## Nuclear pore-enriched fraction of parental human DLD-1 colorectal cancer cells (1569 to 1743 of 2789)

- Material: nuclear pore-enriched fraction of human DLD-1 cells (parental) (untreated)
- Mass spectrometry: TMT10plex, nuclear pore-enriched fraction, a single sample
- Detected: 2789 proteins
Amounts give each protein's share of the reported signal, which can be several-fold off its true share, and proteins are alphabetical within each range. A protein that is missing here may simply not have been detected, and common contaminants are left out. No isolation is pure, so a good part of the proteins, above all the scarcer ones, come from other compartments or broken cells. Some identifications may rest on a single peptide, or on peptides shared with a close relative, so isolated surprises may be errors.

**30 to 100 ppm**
- ABCD3 ATP-binding cassette sub-family D member 3
- ACOX1 Peroxisomal acyl-coenzyme A oxidase 1
- ACTG2 Actin, gamma-enteric smooth muscle
- ACTN1 Alpha-actinin-1
- ACTR3B Actin-related protein 3B
- ACTR8 Actin-related protein 8
- AGRN Agrin
- AMOTL2 Angiomotin-like protein 2
- ANKRD12 Ankyrin repeat domain-containing protein 12
- ARHGAP35 Rho GTPase-activating protein 35
- ATP6V0A1 V-type proton ATPase 116 kDa subunit a 1
- BAZ2A Bromodomain adjacent to zinc finger domain protein 2A
- BRCC3 Lys-63-specific deubiquitinase BRCC36
- BUD31 Protein BUD31 homolog
- C2orf49 Ashwin
- CCAR2 Cell cycle and apoptosis regulator protein 2
- CCNB1 G2/mitotic-specific cyclin-B1
- CEBPB CCAAT/enhancer-binding protein beta
- CEMIP2 Cell surface hyaluronidase CEMIP2
- CENPI Centromere protein I
- CENPT Centromere protein T
- CEP152 Centrosomal protein of 152 kDa
- CORO2A Coronin-2A
- CSDE1 Cold shock domain-containing protein E1
- CUTC Copper homeostasis protein cutC homolog
- CWC25 Pre-mRNA-splicing factor CWC25 homolog
- DDX19A ATP-dependent RNA helicase DDX19A
- DDX51 ATP-dependent RNA helicase DDX51
- DECR1 2,4-dienoyl-CoA reductase [(3E)-enoyl-CoA-producing], mitochondrial
- DHX37 Probable ATP-dependent RNA helicase DHX37
- DLST Dihydrolipoyllysine-residue succinyltransferase component of 2-oxoglutarate dehydrogenase complex, mitochondrial
- DNAJB6 DnaJ homolog subfamily B member 6
- ECT2 Protein ECT2
- EFR3A Protein EFR3 homolog A
- EGLN1 Egl nine homolog 1
- EHHADH Peroxisomal bifunctional enzyme
- EIF3H Eukaryotic translation initiation factor 3 subunit H
- ELOB Elongin-B
- EP300 Histone acetyltransferase p300
- EPB41L5 Band 4.1-like protein 5
- ERBIN Erbin
- ERCC4 DNA repair endonuclease XPF
- ERLIN1 Erlin-1
- EXOSC4 Exosome complex component RRP41
- EXOSC6 Exosome complex component MTR3
- FGD6 FYVE, RhoGEF and PH domain-containing protein 6
- FGFBP1 Fibroblast growth factor-binding protein 1
- FNBP1L Formin-binding protein 1-like
- FOCAD Focadhesin
- FOXK2 Forkhead box protein K2
- FSAF1 40S small subunit processome assembly factor 1
- FUBP3 Far upstream element-binding protein 3
- GATAD1 GATA zinc finger domain-containing protein 1
- GEMIN5 Gem-associated protein 5
- GOLGA2 Golgin subfamily A member 2
- GRHL1 Grainyhead-like protein 1 homolog
- GSK3A Glycogen synthase kinase-3 alpha
- GSN Gelsolin
- GTPBP1 GTP-binding protein 1
- GTSE1 G2 and S phase-expressed protein 1
- HBS1L HBS1-like protein
- HDGFL3 Hepatoma-derived growth factor-related protein 3
- ICE2 Little elongation complex subunit 2
- IGF2R Cation-independent mannose-6-phosphate receptor
- INF2 Inverted formin-2
- INO80E INO80 complex subunit E
- INTS1 Integrator complex subunit 1
- INTS12 Integrator complex subunit 12
- INTS13 Integrator complex subunit 13
- IRS1 Insulin receptor substrate 1
- ISY1 Pre-mRNA-splicing factor ISY1 homolog
- KAT14 Cysteine-rich protein 2-binding protein
- KAT2B Histone acetyltransferase KAT2B
- KAT5 Histone acetyltransferase KAT5
- KCTD18 BTB/POZ domain-containing protein KCTD18
- KHSRP Far upstream element-binding protein 2
- KIF20A Kinesin-like protein KIF20A
- KMT2B Histone-lysine N-methyltransferase 2B
- LARP7 La-related protein 7
- LLGL1 Lethal(2) giant larvae protein homolog 1
- LRRFIP2 Leucine-rich repeat flightless-interacting protein 2
- MAP3K20 Mitogen-activated protein kinase kinase kinase 20
- MCRS1 Microspherule protein 1
- MECR Enoyl-[acyl-carrier-protein] reductase, mitochondrial
- MED24 Mediator of RNA polymerase II transcription subunit 24
- MISP3 Uncharacterized protein MISP3
- MLLT10 Protein AF-10
- MORC4 MORC family CW-type zinc finger protein 4
- MRRF Ribosome-recycling factor, mitochondrial
- MSL2 E3 ubiquitin-protein ligase MSL2
- MTF2 Metal-response element-binding transcription factor 2
- MYADM Myeloid-associated differentiation marker
- NCAPG Condensin complex subunit 3
- NCOA6 Nuclear receptor coactivator 6
- NEDD1 Protein NEDD1
- NF1 Neurofibromin
- NF2 Merlin
- NGDN Neuroguidin
- NHP2 H/ACA ribonucleoprotein complex subunit 2
- NIBAN2 Protein Niban 2
- NIFK MKI67 FHA domain-interacting nucleolar phosphoprotein
- NOC3L Nucleolar complex protein 3 homolog
- NOL7 U3 small nucleolar RNA-associated protein NOL7
- NOL9 Polynucleotide 5'-hydroxyl-kinase NOL9
- NPNT Nephronectin
- NUSAP1 Nucleolar and spindle-associated protein 1
- OAS3 2'-5'-oligoadenylate synthase 3
- ORC1 Origin recognition complex subunit 1
- P4HB Protein disulfide-isomerase
- PABPC1 Polyadenylate-binding protein 1
- PAK1IP1 p21-activated protein kinase-interacting protein 1
- PAPOLG Poly(A) polymerase gamma
- PHF12 PHD finger protein 12
- PHF19 PHD finger protein 19
- PLBD1 Phospholipase B-like 1
- POLR2F DNA-directed RNA polymerases I, II, and III subunit RPABC2
- POLR3A DNA-directed RNA polymerase III subunit RPC1
- PPAN Suppressor of SWI4 1 homolog
- PPP1CA Serine/threonine-protein phosphatase PP1-alpha catalytic subunit
- PRKRIP1 PRKR-interacting protein 1
- PSMA3 Proteasome subunit alpha type-3
- PSMB6 Proteasome subunit beta type-6
- PTMA Prothymosin alpha
- QSOX1 Sulfhydryl oxidase 1
- RBMX2 RNA-binding motif protein, X-linked 2
- RNASEH2B Ribonuclease H2 subunit B
- RPL15 Large ribosomal subunit protein eL15
- RPL17 Large ribosomal subunit protein uL22
- RPL22 Large ribosomal subunit protein eL22
- RPL23A Large ribosomal subunit protein uL23
- RPL30 Large ribosomal subunit protein eL30
- RPS16 Small ribosomal subunit protein uS9
- RPS24 Small ribosomal subunit protein eS24
- RPS28 Small ribosomal subunit protein eS28
- SAMM50 Sorting and assembly machinery component 50 homolog
- SAP30BP SAP30-binding protein
- SARNP SAP domain-containing ribonucleoprotein
- SCAF1 Splicing factor, arginine/serine-rich 19
- SEMA3B Semaphorin-3B
- SGPL1 Sphingosine-1-phosphate lyase 1
- SLC16A1 Monocarboxylate transporter 1
- SNRPE Small nuclear ribonucleoprotein E
- SPAG9 C-Jun-amino-terminal kinase-interacting protein 4
- SPAST Spastin
- SPATS2 Spermatogenesis-associated serine-rich protein 2
- SPIN1 Spindlin-1
- SRP14 Signal recognition particle 14 kDa protein
- SRP72 Signal recognition particle subunit SRP72
- SRP9 Signal recognition particle 9 kDa protein
- SRSF4 Serine/arginine-rich splicing factor 4
- SUPV3L1 ATP-dependent RNA helicase SUPV3L1, mitochondrial
- TADA3 Transcriptional adapter 3
- TAF10 Transcription initiation factor TFIID subunit 10
- TAF9 Transcription initiation factor TFIID subunit 9
- TMEM43 Transmembrane protein 43
- TNS4 Tensin-4
- TPRN Taperin
- TRIM15 E3 ubiquitin-protein ligase TRIM15
- TRIM26 Tripartite motif-containing protein 26
- TRMT61A tRNA (adenine(58)-N(1))-methyltransferase catalytic subunit TRMT61A
- TUBGCP3 Gamma-tubulin complex component 3
- UBAP2 Ubiquitin-associated protein 2
- UPF3B Regulator of nonsense transcripts 3B
- USP16 Ubiquitin carboxyl-terminal hydrolase 16
- VAPB Vesicle-associated membrane protein-associated protein B/C
- VRK3 Serine/threonine-protein kinase VRK3
- WDR59 GATOR2 complex protein WDR59
- WDR74 WD repeat-containing protein 74
- WRAP53 Telomerase Cajal body protein 1
- WWP2 NEDD4-like E3 ubiquitin-protein ligase WWP2
- YWHAQ 14-3-3 protein theta
- ZBTB14 Zinc finger and BTB domain-containing protein 14
- ZFHX3 Zinc finger homeobox protein 3
- ZMYND11 Zinc finger MYND domain-containing protein 11
- ZNF106 Zinc finger protein 106